## PGF3a

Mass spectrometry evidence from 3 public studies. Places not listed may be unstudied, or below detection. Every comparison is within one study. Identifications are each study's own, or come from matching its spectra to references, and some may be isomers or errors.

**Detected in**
urine (Homo sapiens): 1 study
adipose tissue (Ovis aries): 1 study
pulmonary artery (Ovis aries): 1 study

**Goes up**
low-dose TP-252 vs control diet — tumor-adjacent normal colon of male F344 Pirc rats — quantified only in LD TP-252 (n=7)
high-dose TP-252 plus naproxen vs control diet — tumor-adjacent normal colon of male F344 Pirc rats — quantified only in HD TP-252 + naproxen (n=7)